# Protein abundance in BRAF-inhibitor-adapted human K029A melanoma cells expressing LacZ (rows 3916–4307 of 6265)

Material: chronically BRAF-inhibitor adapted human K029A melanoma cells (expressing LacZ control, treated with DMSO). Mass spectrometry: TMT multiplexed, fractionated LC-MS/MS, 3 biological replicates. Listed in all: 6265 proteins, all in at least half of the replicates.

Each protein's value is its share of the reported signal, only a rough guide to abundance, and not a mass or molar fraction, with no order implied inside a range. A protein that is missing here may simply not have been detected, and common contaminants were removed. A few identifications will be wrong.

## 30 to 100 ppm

| gene name | description |
| --- | --- |
| A0A2R8Y455 | COMM domain-containing protein |
| AAAS | Aladin |
| AAK1 | AP2-associated protein kinase 1 |
| ABHD14A-ACY1 | ABHD14A-ACY1 readthrough |
| ACSF2 | Medium-chain acyl-CoA ligase ACSF2, mitochondrial |
| ACTR10 | Actin-related protein 10 |
| ADAMTS1 | A disintegrin and metalloproteinase with thrombospondin motifs 1 |
| ADPRS | ADP-ribosylhydrolase ARH3 |
| AHCYL1 | S-adenosylhomocysteine hydrolase-like protein 1 |
| AK4 | Adenylate kinase 4, mitochondrial |
| ALG6 | Alpha-1,3-glucosyltransferase |
| ALKBH8 | tRNA (carboxymethyluridine(34)-5-O)-methyltransferase ALKBH8 |
| AMFR | E3 ubiquitin-protein ligase AMFR |
| ANAPC2 | Anaphase-promoting complex subunit 2 |
| ANAPC4 | Anaphase-promoting complex subunit 4 |
| ANGEL2 | Protein angel homolog 2 |
| ANXA7 | Annexin A7 |
| AP1S2 | AP-1 complex subunit sigma-2 |
| AP3M2 | AP-3 complex subunit mu-2 |
| APAF1 | Apoptotic protease-activating factor 1 |
| APOBEC3B | DNA dC->dU-editing enzyme APOBEC-3B |
| APOL2 | Apolipoprotein L2 |
| ARFGAP2 | ADP-ribosylation factor GTPase-activating protein 2 |
| ARHGDIA | Rho GDP-dissociation inhibitor 1 |
| ARL8A | ADP-ribosylation factor-like protein 8A |
| ARPC4 | Actin-related protein 2/3 complex subunit 4 |
| ARV1 | Protein ARV1 |
| ASCC1 | Activating signal cointegrator 1 complex subunit 1 |
| ATG4B | Cysteine protease ATG4B |
| ATP11C | Phospholipid-transporting ATPase IG |
| ATP13A2 | Polyamine-transporting ATPase 13A2 |
| ATP5PO | ATP synthase peripheral stalk subunit OSCP, mitochondrial |
| AXIN1 | Axin-1 |
| BAX | Apoptosis regulator BAX |
| BCAM | Basal cell adhesion molecule |
| BCL9 | B-cell CLL/lymphoma 9 protein |
| BEND3 | BEN domain-containing protein 3 |
| BICRA | BRD4-interacting chromatin-remodeling complex-associated protein |
| BID | BH3-interacting domain death agonist |
| BORCS5 | BLOC-1-related complex subunit 5 |
| BRCA2 | Breast cancer type 2 susceptibility protein |
| BRCC3 | Lys-63-specific deubiquitinase BRCC36 |
| BRD9 | Bromodomain-containing protein 9 |
| BRI3BP | BRI3-binding protein |
| BTRC | F-box/WD repeat-containing protein 1A |
| C19orf25 | UPF0449 protein C19orf25 |
| C1GALT1 | Glycoprotein-N-acetylgalactosamine 3-beta-galactosyltransferase 1 |
| C1orf167 | Uncharacterized protein C1orf167 |
| CAAP1 | Caspase activity and apoptosis inhibitor 1 |
| CARNMT1 | Carnosine N-methyltransferase |
| CBX8 | Chromobox protein homolog 8 |
| CCDC134 | Coiled-coil domain-containing protein 134 |
| CCDC137 | Coiled-coil domain-containing protein 137 |
| CCDC82 | Coiled-coil domain-containing protein 82 |
| CCS | Copper chaperone for superoxide dismutase |
| CD55 | Complement decay-accelerating factor |
| CDCA8 | Borealin |
| CDK8 | Cyclin-dependent kinase 8 |
| CDS2 | Phosphatidate cytidylyltransferase 2 |
| CEMIP | Cell migration-inducing and hyaluronan-binding protein |
| CENPQ | Centromere protein Q |
| CERT1 | Ceramide transfer protein |
| CETN2 | Centrin-2 |
| CHEK2 | Serine/threonine-protein kinase Chk2 |
| CHST14 | Carbohydrate sulfotransferase 14 |
| CLIP2 | CAP-Gly domain-containing linker protein 2 |
| CLN5 | Ceroid-lipofuscinosis neuronal protein 5 |
| CLSTN1 | Calsyntenin-1 |
| CNNM4 | Metal transporter CNNM4 |
| CNOT8 | CCR4-NOT transcription complex subunit 8 |
| CNTNAP3 | Contactin-associated protein-like 3 |
| COL6A1 | Collagen alpha-1(VI) chain |
| COPS5 | COP9 signalosome complex subunit 5 |
| COPS7B | COP9 signalosome complex subunit 7b |
| COQ8B | Atypical kinase COQ8B, mitochondrial |
| COQ9 | Ubiquinone biosynthesis protein COQ9, mitochondrial |
| COX5B | Cytochrome c oxidase subunit 5B, mitochondrial |
| CPEB4 | Cytoplasmic polyadenylation element-binding protein 4 |
| CPSF7 | Cleavage and polyadenylation specificity factor subunit 7 |
| CRIPT | Cysteine-rich PDZ-binding protein |
| CRYBG3 | Very large A-kinase anchor protein |
| CTPS2 | CTP synthase 2 |
| CYB561 | Cytochrome b561 |
| CYB5A | Cytochrome b5 |
| DAB2 | Disabled homolog 2 |
| DAZAP1 | DAZ-associated protein 1 |
| DBT | Lipoamide acyltransferase component of branched-chain alpha-keto acid dehydrogenase complex, mitochondrial |
| DDX28 | Probable ATP-dependent RNA helicase DDX28 |
| DDX41 | Probable ATP-dependent RNA helicase DDX41 |
| DENND10 | DENN domain-containing protein 10 |
| DIABLO | Diablo IAP-binding mitochondrial protein |
| DMD | Dystrophin |
| DMXL1 | DmX-like protein 1 |
| DNAJC6 | Auxilin |
| DPH1 | 2-(3-amino-3-carboxypropyl)histidine synthase subunit 1 |
| DR1 | Protein Dr1 |
| E9PI62 | Mitochondrial GTPase 1 |
| EDEM1 | ER degradation-enhancing alpha-mannosidase-like protein 1 |
| EEF2K | Eukaryotic elongation factor 2 kinase |
| EIF1AD | Probable RNA-binding protein EIF1AD |
| ELF1 | ETS-related transcription factor Elf-1 |
| ELL | RNA polymerase II elongation factor ELL |
| ELMO2 | Engulfment and cell motility protein 2 |
| ETFDH | Electron transfer flavoprotein-ubiquinone oxidoreductase, mitochondrial |
| EXT2 | Exostosin-2 |
| F11R | Junctional adhesion molecule A |
| F5H5P2 | 2-oxoisovalerate dehydrogenase subunit alpha |
| FAM120C | Constitutive coactivator of PPAR-gamma-like protein 2 |
| FBXO28 | F-box only protein 28 |
| FBXO45 | F-box/SPRY domain-containing protein 1 |
| FBXO7 | F-box only protein 7 |
| FDPS | Farnesyl pyrophosphate synthase |
| FDX1 | Adrenodoxin, mitochondrial |
| FIS1 | Mitochondrial fission 1 protein |
| FMN1 | Formin-1 |
| FN3KRP | Ketosamine-3-kinase |
| FOSL2 | Fos-related antigen 2 |
| FOXJ2 | Forkhead box protein J2 |
| FOXRED1 | FAD-dependent oxidoreductase domain-containing protein 1 |
| FPGT | Fucose-1-phosphate guanylyltransferase |
| FRMD6 | FERM domain-containing protein 6 |
| FUNDC2 | FUN14 domain-containing protein 2 |
| FYTTD1 | UAP56-interacting factor |
| GBP1 | Guanylate-binding protein 1 |
| GCLC | Glutamate--cysteine ligase catalytic subunit |
| GGA1 | ADP-ribosylation factor-binding protein GGA1 |
| GGNBP2 | Gametogenetin-binding protein 2 |
| GIT1 | ARF GTPase-activating protein GIT1 |
| GMIP | GEM-interacting protein |
| GSPT2 | Eukaryotic peptide chain release factor GTP-binding subunit ERF3B |
| GTF2E1 | General transcription factor IIE subunit 1 |
| HDDC2 | 5'-deoxynucleotidase HDDC2 |
| HEMK2 | Methyltransferase HEMK2 |
| HIP1R | Huntingtin-interacting protein 1-related protein |
| HIRIP3 | HIRA-interacting protein 3 |
| HNRNPLL | Heterogeneous nuclear ribonucleoprotein L-like |
| HS1BP3 | HCLS1-binding protein 3 |
| HSBP1 | Heat shock factor-binding protein 1 |
| HSDL1 | Inactive hydroxysteroid dehydrogenase-like protein 1 |
| HSPA2 | Heat shock-related 70 kDa protein 2 |
| ICE1 | Little elongation complex subunit 1 |
| IDH3G | Isocitrate dehydrogenase [NAD] subunit gamma, mitochondrial |
| IFI35 | Interferon-induced 35 kDa protein |
| IFIT3 | Interferon-induced protein with tetratricopeptide repeats 3 |
| INTS12 | Integrator complex subunit 12 |
| IRAK4 | Interleukin-1 receptor-associated kinase 4 |
| ISCA1 | Iron-sulfur cluster assembly 1 homolog, mitochondrial |
| ISG15 | Ubiquitin-like protein ISG15 |
| ITM2C | Integral membrane protein 2C |
| IWS1 | Protein IWS1 homolog |
| JAK1 | Tyrosine-protein kinase JAK1 |
| KBTBD7 | Kelch repeat and BTB domain-containing protein 7 |
| KCTD15 | BTB/POZ domain-containing protein KCTD15 |
| KDELR1 | ER lumen protein-retaining receptor 1 |
| KIAA0319L | Dyslexia-associated protein KIAA0319-like protein |
| KIF3A | Kinesin-like protein |
| KIFC1 | Kinesin-like protein KIFC1 |
| LBR | Delta(14)-sterol reductase LBR |
| LENG1 | Leukocyte receptor cluster member 1 |
| LETMD1 | LETM1 domain-containing protein 1 |
| LIN7C | Protein lin-7 homolog C |
| LIN9 | Protein lin-9 homolog |
| LPCAT3 | Lysophospholipid acyltransferase 5 |
| LRCH2 | Leucine-rich repeat and calponin homology domain-containing protein 2 |
| LSM14B | Protein LSM14 homolog B |
| LZTS1 | Leucine zipper putative tumor suppressor 1 |
| MAF1 | Repressor of RNA polymerase III transcription MAF1 |
| MAGEA10 | Melanoma-associated antigen 10 |
| MAGOHB | Protein mago nashi homolog 2 |
| MAN2C1 | Alpha-mannosidase 2C1 |
| MANF | Mesencephalic astrocyte-derived neurotrophic factor |
| MAP2K6 | Dual specificity mitogen-activated protein kinase kinase 6 |
| MAP3K4 | Mitogen-activated protein kinase kinase kinase 4 |
| MARF1 | Meiosis regulator and mRNA stability factor 1 |
| MARK3 | Non-specific serine/threonine protein kinase |
| MAT2B | Methionine adenosyltransferase 2 subunit beta |
| MCAT | Malonyl-CoA-acyl carrier protein transacylase, mitochondrial |
| MEAF6 | Chromatin modification-related protein MEAF6 |
| MED13 | Mediator of RNA polymerase II transcription subunit 13 |
| MELK | Maternal embryonic leucine zipper kinase |
| METTL1 | tRNA (guanine-N(7)-)-methyltransferase |
| METTL16 | RNA N(6)-adenosine-methyltransferase METTL16 |
| METTL26 | Methyltransferase-like 26 |
| METTL7A | Methyltransferase-like protein 7A |
| METTL9 | Protein-L-histidine N-pros-methyltransferase |
| MIER1 | Mesoderm induction early response protein 1 |
| MIGA2 | Mitoguardin 2 |
| MKNK1 | MAP kinase-interacting serine/threonine-protein kinase 1 |
| MMADHC | Methylmalonic aciduria and homocystinuria type D protein, mitochondrial |
| MMP16 | Matrix metalloproteinase-16 |
| MOB2 | MOB kinase activator 2 |
| MPDU1 | Mannose-P-dolichol utilization defect 1 protein |
| MPI | Mannose-6-phosphate isomerase |
| MRPL4 | 39S ribosomal protein L4, mitochondrial |
| MRPL48 | Large ribosomal subunit protein mL48 |
| MRPL49 | Large ribosomal subunit protein mL49 |
| MRPS18B | Small ribosomal subunit protein mS40 |
| MRPS2 | Small ribosomal subunit protein uS2m |
| MSI2 | RNA-binding protein Musashi homolog 2 |
| MTBP | Mdm2-binding protein |
| MTCH1 | Mitochondrial carrier homolog 1 |
| MYBL2 | Myb-related protein B |
| MYH14 | Myosin-14 |
| N4BP1 | NEDD4-binding protein 1 |
| N4BP2 | NEDD4-binding protein 2 |
| NABP2 | SOSS complex subunit B1 |
| NCS1 | Neuronal calcium sensor 1 |
| NDE1 | Nuclear distribution protein nudE homolog 1 |
| NDUFB8 | NADH dehydrogenase [ubiquinone] 1 beta subcomplex subunit 8, mitochondrial |
| NEK1 | Serine/threonine-protein kinase Nek1 |
| NENF | Neudesin |
| NFATC2 | Nuclear factor of activated T-cells, cytoplasmic 2 |
| NFIB | Nuclear factor 1 |
| NGFR | Tumor necrosis factor receptor superfamily member 16 |
| NHEJ1 | Non-homologous end-joining factor 1 |
| NHP2 | H/ACA ribonucleoprotein complex subunit 2 |
| NID1 | Nidogen-1 |
| NIF3L1 | NIF3-like protein 1 |
| NOP9 | Nucleolar protein 9 |
| NSMCE3 | Non-structural maintenance of chromosomes element 3 homolog |
| NSUN4 | 5-cytosine rRNA methyltransferase NSUN4 |
| NTHL1 | Endonuclease III-like protein 1 |
| NUMB | Protein numb homolog |
| NUP35 | Nucleoporin NUP35 |
| OIP5 | Protein Mis18-beta |
| OSBPL11 | Oxysterol-binding protein-related protein 11 |
| PACS1 | Phosphofurin acidic cluster sorting protein 1 |
| PAFAH1B3 | Platelet-activating factor acetylhydrolase IB subunit alpha1 |
| PALS1 | Protein PALS1 |
| PAXIP1 | PAX-interacting protein 1 |
| PDRG1 | p53 and DNA damage-regulated protein 1 |
| PDZD11 | PDZ domain-containing protein 11 |
| PELO | Protein pelota homolog |
| PFN2 | Profilin-2 |
| PGM3 | Phosphoacetylglucosamine mutase |
| PHACTR4 | Phosphatase and actin regulator 4 |
| PHF20L1 | PHD finger protein 20-like protein 1 |
| PHKA1 | Phosphorylase b kinase regulatory subunit |
| PIK3R1 | Phosphatidylinositol 3-kinase regulatory subunit alpha |
| PIKFYVE | 1-phosphatidylinositol 3-phosphate 5-kinase |
| PKP3 | Plakophilin-3 |
| PLEKHM2 | Pleckstrin homology domain-containing family M member 2 |
| PLGRKT | Plasminogen receptor (KT) |
| PLOD2 | Procollagen-lysine,2-oxoglutarate 5-dioxygenase 2 |
| PLPP6 | Polyisoprenoid diphosphate/phosphate phosphohydrolase PLPP6 |
| PNPLA8 | Calcium-independent phospholipase A2-gamma |
| POGLUT2 | Protein O-glucosyltransferase 2 |
| POGZ | Pogo transposable element with ZNF domain |
| POLG2 | DNA polymerase subunit gamma-2 |
| POLR2G | DNA-directed RNA polymerase II subunit RPB7 |
| POLR3H | DNA-directed RNA polymerase III subunit RPC8 |
| POLRMT | DNA-directed RNA polymerase, mitochondrial |
| PPFIA1 | Liprin-alpha-1 |
| PPP1R12C | Protein phosphatase 1 regulatory subunit 12C |
| PPP1R7 | Protein phosphatase 1 regulatory subunit 7 |
| PPP3CB | Serine/threonine-protein phosphatase 2B catalytic subunit beta isoform |
| PRPSAP1 | Phosphoribosyl pyrophosphate synthase-associated protein 1 |
| PRSS23 | Serine protease 23 |
| PSMB7 | Proteasome subunit beta type-7 |
| PSMC3IP | Homologous-pairing protein 2 homolog |
| PSMG1 | Proteasome assembly chaperone 1 |
| PSPH | Phosphoserine phosphatase |
| PTTG1IP | Pituitary tumor-transforming gene 1 protein-interacting protein |
| PUS3 | tRNA pseudouridine(38/39) synthase |
| PYCR1 | Pyrroline-5-carboxylate reductase 1, mitochondrial |
| PYROXD1 | Pyridine nucleotide-disulfide oxidoreductase domain-containing protein 1 |
| QRSL1 | Glutamyl-tRNA(Gln) amidotransferase subunit A, mitochondrial |
| RAB39A | Ras-related protein Rab-39A |
| RAD51AP1 | RAD51-associated protein 1 |
| RBBP4 | Histone-binding protein RBBP4 |
| RBFOX2 | RNA binding protein fox-1 homolog 2 |
| RBM17 | Splicing factor 45 |
| RDH14 | Retinol dehydrogenase 14 |
| RECQL4 | ATP-dependent DNA helicase Q4 |
| RER1 | Protein RER1 |
| RFT1 | Man(5)GlcNAc(2)-PP-dolichol translocation protein RFT1 |
| RFTN1 | Raftlin |
| RHBDF1 | Inactive rhomboid protein 1 |
| RIDA | 2-iminobutanoate/2-iminopropanoate deaminase |
| RLF | Zinc finger protein Rlf |
| RPF2 | Ribosome production factor 2 homolog |
| RPS10-NUDT3 | RPS10-NUDT3 readthrough |
| RPS20 | Small ribosomal subunit protein uS10 |
| RPS6KB1 | Ribosomal protein S6 kinase beta-1 |
| RREB1 | Ras-responsive element-binding protein 1 |
| RRP36 | Ribosomal RNA processing protein 36 homolog |
| RSRC1 | Serine/Arginine-related protein 53 |
| RTN4IP1 | NAD(P)H oxidoreductase RTN4IP1, mitochondrial |
| S100A4 | Protein S100-A4 |
| SELENOH | Selenoprotein H |
| SEMA3C | Semaphorin-3C |
| SEPTIN8 | Septin-8 |
| SETD1A | Histone-lysine N-methyltransferase SETD1A |
| SF3B5 | Splicing factor 3B subunit 5 |
| SGPL1 | Sphingosine-1-phosphate lyase 1 |
| SH2D4A | SH2 domain-containing protein 4A |
| SH3BP5L | SH3 domain-binding protein 5-like |
| SH3D19 | SH3 domain-containing protein 19 |
| SH3GLB2 | Endophilin-B2 |
| SHKBP1 | SH3KBP1-binding protein 1 |
| SIPA1 | Signal-induced proliferation-associated protein 1 |
| SLAIN2 | SLAIN motif-containing protein 2 |
| SLC25A15 | Mitochondrial ornithine transporter 1 |
| SLC25A20 | Mitochondrial carnitine/acylcarnitine carrier protein |
| SLC30A1 | Proton-coupled zinc antiporter SLC30A1 |
| SLC35F6 | Solute carrier family 35 member F6 |
| SLC5A6 | Sodium-dependent multivitamin transporter |
| SMIM20 | Small integral membrane protein 20 |
| SNUPN | Snurportin-1 |
| SNX33 | Sorting nexin-33 |
| SOX13 | Transcription factor SOX-13 |
| SPANXC | Sperm protein associated with the nucleus on the X chromosome C |
| SPC24 | Kinetochore protein Spc24 |
| SPRY4 | Protein sprouty homolog 4 |
| SRC | Proto-oncogene tyrosine-protein kinase Src |
| SRSF10 | Serine/arginine-rich splicing factor 10 |
| STAM2 | Signal transducing adapter molecule 2 |
| STK38 | Serine/threonine-protein kinase 38 |
| STK38L | Serine/threonine-protein kinase 38-like |
| STX17 | Syntaxin-17 |
| SULT1A3 | Sulfotransferase 1A3 |
| SUMO3 | Small ubiquitin-related modifier 3 |
| SYDE1 | Rho GTPase-activating protein SYDE1 |
| SYNRG | Synergin gamma |
| SYS1 | Protein SYS1 homolog |
| TAF1 | Transcription initiation factor TFIID subunit 1 |
| TAF1A | TATA box-binding protein-associated factor RNA polymerase I subunit A |
| TAF8 | Transcription initiation factor TFIID subunit 8 |
| TBC1D2B | TBC1 domain family member 2B |
| TBCB | Tubulin-folding cofactor B |
| TCAF1 | TRPM8 channel-associated factor 1 |
| TCEANC2 | Transcription elongation factor A N-terminal and central domain-containing protein 2 |
| TCP11L1 | T-complex protein 11-like protein 1 |
| TDG | G/T mismatch-specific thymine DNA glycosylase |
| TGFBI | Transforming growth factor-beta-induced protein ig-h3 |
| THEM6 | Protein THEM6 |
| THOC3 | THO complex subunit 3 |
| THOC6 | THO complex subunit 6 |
| THYN1 | Thymocyte nuclear protein 1 |
| TIMM23 | Mitochondrial import inner membrane translocase subunit Tim23 |
| TIMM29 | Mitochondrial import inner membrane translocase subunit Tim29 |
| TIMM9 | Mitochondrial import inner membrane translocase subunit Tim9 |
| TJAP1 | Tight junction-associated protein 1 |
| TLK2 | Serine/threonine-protein kinase tousled-like 2 |
| TMCO1 | Calcium load-activated calcium channel |
| TMED1 | Transmembrane emp24 domain-containing protein 1 |
| TMEM181 | Transmembrane protein 181 |
| TMEM19 | Transmembrane protein 19 |
| TMEM205 | Transmembrane protein 205 |
| TMOD2 | Tropomodulin-2 |
| TMSB10 | Thymosin beta-10 |
| TNFRSF10A | Tumor necrosis factor receptor superfamily member 10A |
| TOM1 | Target of Myb1 membrane trafficking protein |
| TOMM22 | Mitochondrial import receptor subunit TOM22 homolog |
| TRAPPC11 | Trafficking protein particle complex subunit 11 |
| TRAPPC13 | Trafficking protein particle complex subunit 13 |
| TRAPPC5 | Trafficking protein particle complex subunit 5 |
| TRIM13 | E3 ubiquitin-protein ligase TRIM13 |
| TRIM2 | Tripartite motif-containing protein 2 |
| TRIOBP | TRIO and F-actin-binding protein |
| TRIT1 | tRNA dimethylallyltransferase |
| TRPM7 | Transient receptor potential cation channel subfamily M member 7 |
| TSC22D1 | TSC22 domain family protein 1 |
| TTC19 | Tetratricopeptide repeat protein 19, mitochondrial |
| TYW1 | S-adenosyl-L-methionine-dependent tRNA 4-demethylwyosine synthase TYW1 |
| UBA5 | Ubiquitin-like modifier-activating enzyme 5 |
| UBAC1 | Ubiquitin-associated domain-containing protein 1 |
| UBE2T | Ubiquitin-conjugating enzyme E2 T |
| UBE3B | Ubiquitin-protein ligase E3B |
| UGGT2 | UDP-glucose:glycoprotein glucosyltransferase 2 |
| UPP1 | Uridine phosphorylase 1 |
| UQCRH | Cytochrome b-c1 complex subunit 6, mitochondrial |
| UTP18 | U3 small nucleolar RNA-associated protein 18 homolog |
| UXT | Protein UXT |
| VKORC1L1 | Vitamin K epoxide reductase complex subunit 1-like protein 1 |
| VPS11 | Vacuolar protein sorting-associated protein 11 homolog |
| VPS51 | Vacuolar protein sorting-associated protein 51 homolog |
| WDR82 | WD repeat-containing protein 82 |
| WDR83 | WD repeat domain-containing protein 83 |
| WIZ | Protein Wiz |
| WRAP53 | Telomerase Cajal body protein 1 |
| WRAP73 | WD repeat-containing protein WRAP73 |
| YTHDC2 | 3'-5' RNA helicase YTHDC2 |
| ZC3H7B | Zinc finger CCCH domain-containing protein 7B |
| ZFPL1 | Zinc finger protein-like 1 |
| ZFYVE16 | Zinc finger FYVE domain-containing protein 16 |
| ZHX1 | Zinc fingers and homeoboxes protein 1 |
| ZKSCAN8 | Zinc finger protein with KRAB and SCAN domains 8 |
| ZNF512B | Zinc finger protein 512B |
| ZNF618 | Zinc finger protein 618 |
| ZNF827 | Zinc finger protein 827 |
| ZNG1A | Zinc-regulated GTPase metalloprotein activator 1A |